GPI, Glucose-6-phosphate isomerase in Macaca fascicularis [Q4R591]

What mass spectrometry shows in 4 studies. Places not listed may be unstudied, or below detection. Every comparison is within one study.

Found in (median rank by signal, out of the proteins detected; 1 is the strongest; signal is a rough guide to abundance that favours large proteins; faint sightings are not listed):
* spinal cord; rank 52 of 5200 (1 study)
* sperm; rank 32 of 1500 (1 study)
* cerebral cortex; rank 75 of 5300 (1 study)
* liver; rank 530 of 4300 (1 study)

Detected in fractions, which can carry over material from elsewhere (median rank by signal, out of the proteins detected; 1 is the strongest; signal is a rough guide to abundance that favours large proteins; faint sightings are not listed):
* cerebral cortex, synaptosomes; rank 300 of 7900 (1 study)